# Mannose-6-phosphate isomerase (Mpi) in Rattus norvegicus

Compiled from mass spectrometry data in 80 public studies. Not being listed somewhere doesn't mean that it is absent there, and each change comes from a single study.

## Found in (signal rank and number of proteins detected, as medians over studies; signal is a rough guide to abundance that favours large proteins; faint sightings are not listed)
spermatids [rank 250 of 4200 (1 study)]
spermatocytes [rank 320 of 4300 (1 study)]
Sertoli cells [rank 570 of 4400 (1 study)]
cerebellar white matter [rank 720 of 4900 (1 study)]
plantaris muscle [rank 440 of 1100 (1 study)]
testis [rank 780 of 3000 (4 studies, 490 to 980)]
right ventricle [rank 1000 of 5300 (1 study)]
left ventricle [rank 1100 of 5400 (1 study)]
muscle [rank 620 of 1400 (1 study)]
heart left ventricle [rank 960 of 3300 (4 studies, 720 to 1100)]
right atrium [rank 1300 of 5700 (1 study)]
left atrium [rank 1300 of 5600 (1 study)]
cultured neuronal cells [rank 1400 of 6300 (1 study)]
medial amygdala [rank 1200 of 4500 (1 study)]
neurointermediate lobe of pituitary [rank 1600 of 7400 (2 studies, 1400 to 1700)]
PC12 cells [rank 1100 of 3600 (3 studies, 630 to 1400)]
cerebellum molecular layer [rank 1400 of 5100 (1 study)]
submandibular gland [rank 1300 of 4700 (1 study)]
heart [rank 1100 of 3100 (12 studies, middle half 920 to 1700)]
hippocampus [rank 1400 of 4800 (7 studies, 1200 to 3500)]
skeletal muscle [rank 1000 of 2600 (2 studies, 620 to 1500)]
heart ventricle [rank 1000 of 2100 (1 study)]
primitive heart tube [rank 1900 of 7100 (1 study)]
trigeminal ganglion [rank 1600 of 4800 (1 study)]
visual cortex [rank 1000 of 1900 (1 study)]
spinal cord [rank 1800 of 5500 (4 studies, 1300 to 3200)]
lateral septum [rank 1500 of 3800 (1 study)]
spinal dorsal horn [rank 1100 of 1700 (1 study)]
heart primordium [rank 2300 of 7200 (1 study)]
frontal cortex [rank 2100 of 5800 (2 studies, 1500 to 2600)]
brain [rank 1600 of 3200 (9 studies, middle half 1400 to 1800)]
kidney [rank 1800 of 4000 (6 studies, 1200 to 2300)]
thymus [rank 1800 of 3800 (1 study)]
neocortex [rank 1600 of 3300 (1 study)]
colon [rank 1200 of 1800 (1 study)]
urine [rank 1300 of 1900 (1 study)]
kidney tubules [rank 2300 of 5900 (1 study)]
astrocytes [rank 1800 of 3700 (1 study)]
NR8383 cells [rank 2400 of 6000 (1 study)]
prostate [rank 2000 of 3900 (1 study)]
spleen [rank 1700 of 2600 (1 study)]
cerebral cortex [rank 2100 of 3900 (1 study)]
ovary [rank 1600 of 2400 (1 study)]
nucleus accumbens [rank 2700 of 5900 (2 studies, 2600 to 2700)]
cardiomyocytes [rank 2400 of 4000 (3 studies, 1400 to 2600)]
INS-1E cells [rank 4000 of 10000 (1 study)]
cortical neurons [rank 2700 of 4700 (1 study)]
glomerulus [rank 3200 of 6200 (1 study)]
bone marrow mesenchymal stromal cells [rank 3600 of 7300 (1 study)]
lung [rank 3000 of 5100 (3 studies, 1700 to 3100)]
liver [rank 2800 of 4300 (4 studies, 1900 to 3100)]
INS-1 cells [rank 3500 of 5000 (1 study)]

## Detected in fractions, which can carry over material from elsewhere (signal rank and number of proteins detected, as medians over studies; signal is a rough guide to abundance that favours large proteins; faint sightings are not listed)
prefrontal cortex, cytosol [rank 290 of 1200 (2 studies)]
INS-1E cells, cytoplasm [rank 1800 of 6800 (1 study)]

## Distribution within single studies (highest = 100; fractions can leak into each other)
testis 100, skeletal muscle 65, brain 34, heart 34, down to liver 6
testis 100, skeletal muscle 54, kidney 42, lung 20
fractions of INS-1E cells: cytoplasm 100, whole 36, nucleus 1

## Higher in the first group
membrane-enriched fraction of rat L6 myoblast cell line differentiated into myotubes; 1 day of differentiation vs undifferentiated myoblasts: 1.5-fold (n=3)
membrane-enriched fraction of rat L6 myoblast cell line differentiated into myotubes; 3 days of differentiation vs undifferentiated myoblasts: 3-fold (n=3)
membrane-enriched fraction of rat L6 myoblast cell line differentiated into myotubes; 7-day myotubes vs undifferentiated myoblasts: 4.8-fold (n=3)

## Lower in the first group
colonic epithelial cells isolated from male Wistar Munich rats; bile acid diet (1% w/w, 10 days) vs control diet: 1.4-fold (n=5)

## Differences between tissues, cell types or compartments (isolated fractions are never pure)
Rattus norvegicus; cardiac fibroblasts vs cardiomyocytes: 2.3-fold lower (n=3)
Rattus norvegicus INS-1E cells; cytoplasm vs total lysate: 2.2-fold higher (n=3)
Rattus norvegicus INS-1E cells; nucleus vs total lysate: 27-fold lower (n=3)
Rattus norvegicus; kidney vs lung: 2.6-fold higher (n=8, technical repeats)
Rattus norvegicus; liver vs brain: 6.4-fold lower (n=8, technical repeats)
Rattus norvegicus; lung vs kidney: 2.2-fold lower (n=4)
Rattus norvegicus; skeletal muscle vs heart: 2.3-fold higher (n=8, technical repeats)
Rattus norvegicus; testis vs kidney: 2.5-fold higher (n=4)
Rattus norvegicus; testis vs liver: 6.6-fold higher (n=3)